## Ryr1 (Ryanodine receptor 1), Mus musculus [E9PZQ0]

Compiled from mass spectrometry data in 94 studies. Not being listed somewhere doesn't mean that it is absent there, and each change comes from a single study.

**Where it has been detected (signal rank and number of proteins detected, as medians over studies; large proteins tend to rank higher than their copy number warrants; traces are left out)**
  diaphragm | rank 28 of 6100 (1 study)
  extensor digitorum longus muscle | rank 19 of 1600 (1 study)
  flexor digitorum brevis muscle | rank 22 of 1700 (1 study)
  muscle | rank 35 of 3500 (3 studies, 14 to 37)
  rectus femoris muscle | rank 33 of 2700 (1 study)
  triceps brachii muscle | rank 36 of 2000 (1 study)
  quadriceps muscle | rank 74 of 3100 (3 studies, 23 to 320)
  plantaris muscle | rank 28 of 300 (1 study)
  skeletal muscle | rank 130 of 3200 (17 studies, middle half 40 to 230)
  gastrocnemius muscle | rank 110 of 2300 (8 studies, middle half 75 to 140)
  tibialis anterior muscle | rank 120 of 1900 (4 studies, 65 to 200)
  skeletal muscle fibers | rank 110 of 1700 (2 studies, 75 to 150)
  soleus muscle | rank 180 of 3500 (6 studies, 18 to 390)
  monocytic MDSCs | rank 220 of 1900 (1 study)
  muscle-tendon junction | rank 440 of 3400 (1 study)
  stomach | rank 780 of 8000 (2 studies, 520 to 1000)
  round spermatids | rank 860 of 5200 (1 study)
  tendon | rank 730 of 3600 (1 study)
  C2C12 myotubes | rank 910 of 5300 (2 studies, 620 to 1200)
  cortical GFP-negative cells | rank 1100 of 3900 (2 studies, 870 to 1400)
  brown adipose tissue | rank 1200 of 4300 (5 studies, 500 to 4000)
  Pfa1 embryonic fibroblasts | rank 990 of 2800 (1 study)
  back skin | rank 1600 of 3600 (1 study)
  sciatic nerve | rank 2300 of 6400 (3 studies, 1200 to 4800)
  muscle stem cells | rank 2600 of 5900 (2 studies, 2200 to 2900)
  forepaw | rank 2000 of 3500 (1 study)
  bone marrow | rank 2900 of 6200 (3 studies, 1400 to 3500)
  heart | rank 2500 of 4600 (4 studies, 550 to 3600)
  large intestine | rank 3200 of 7300 (1 study)
  lineage-negative bone marrow cells | rank 2400 of 4000 (1 study)
  pericytes | rank 2700 of 5000 (1 study)
  right ventricle | rank 2800 of 5100 (1 study)
  subcutaneous white adipose tissue | rank 3500 of 6100 (3 studies, 1400 to 3900)
  nucleus accumbens | rank 3400 of 5400 (1 study)
  lung | rank 4400 of 7900 (5 studies, 1400 to 6700)
  striatum | rank 4700 of 8300 (2 studies, 3500 to 5900)
  cerebellum | rank 4200 of 6600 (3 studies, 2800 to 4300)
  pelvis | rank 4100 of 6100 (1 study)
  gonadal adipose tissue | rank 4200 of 6400 (1 study)
  brain | rank 4700 of 7500 (3 studies, 3700 to 4900)

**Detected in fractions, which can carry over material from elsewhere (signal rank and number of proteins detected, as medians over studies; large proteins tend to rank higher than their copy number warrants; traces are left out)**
  gastrocnemius muscle, soluble fraction | rank 6 of 4300 (1 study)
  skeletal muscle, integral membranes | rank 5 of 1100 (1 study)
  skeletal muscle, myofibrillar fraction | rank 29 of 1100 (1 study)
  triceps brachii muscle, myofibrillar fraction | rank 19 of 460 (1 study)
  skeletal muscle, insoluble fraction | rank 79 of 1800 (1 study)
  skeletal muscle, soluble fraction | rank 250 of 3100 (1 study)
  primary myoblasts, cytoplasm | rank 320 of 3800 (1 study)
  skeletal muscle, mitochondria | rank 170 of 1000 (1 study)
  skeletal muscle, cytosol | rank 210 of 1500 (1 study)
  hippocampus, synaptic membranes | rank 340 of 2900 (1 study)
  striatum synaptosomes, synaptosomes | rank 350 of 2500 (1 study)
  brown adipose tissue, mitochondria | rank 490 of 4300 (1 study)
  prefrontal cortex, synaptic membranes | rank 450 of 3100 (1 study)
  striatum, synaptic membranes | rank 520 of 3000 (1 study)
  cerebellum, synaptic membranes | rank 580 of 3000 (1 study)

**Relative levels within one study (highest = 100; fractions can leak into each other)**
  skeletal muscle 100, cerebellum 7, spleen 5, telencephalon 5, down to lung 2
  skeletal muscle 100, subcutaneous white adipose tissue 16, large intestine 15, gonadal adipose tissue 11, down to brain 6
  paw skin 100, sciatic nerve 90

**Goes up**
  monocytic MDSC vs TAM, in purified monocytic myeloid-derived suppressor cells differentiated ex vivo from bone marrow of C57BL/6 mice vs ex vivo differentiated bone marrow-derived myeloid cells of C57BL/6 mice cultured in B16F0-MCSF conditioned medium: 2.8x (n=3)
  ERK inhibitor (24 h) vs DMSO, in primary myoblasts isolated from mouse gastrocnemius muscle and expanded in culture: 74x (n=3)

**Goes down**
  4 weeks vs 1 week of age, in brain of C57BL/6J mice: 13x (n=9)
  T-cadherin siRNA vs control siRNA, in C2C12 mouse myotubes: 2.1x (n=4)
  sorafenib vs DMSO, in C2C12 mouse myotubes: 2x (n=3)
  COX10 knockout vs wild type, in gastrocnemius muscle of adult male mice: 2.2x (n=3)

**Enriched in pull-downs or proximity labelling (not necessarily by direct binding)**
  neurofascin-155-TurboID proximity labelling vs no-TurboID control, in streptavidin pull-downs from sternocleidomastoid muscle of biotin-injected mice: 5.1x (n=2)

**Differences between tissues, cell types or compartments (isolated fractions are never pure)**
  cerebellum vs hippocampus, males, in Mus musculus synaptic membranes: 1.7x lower (n=4)
  GFP-positive interneurons vs GFP-negative cells, both sham, in Mus musculus: 1.7x higher (n=6)
  heart vs skeletal muscle, in Mus musculus: 28x lower (n=4)

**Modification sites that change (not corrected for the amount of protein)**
  S1339 phosphorylation (E9PZQ0): compound 258 (30 min) vs vehicle (30 min), in muscle bundles of mice: 2.2x higher (n=5)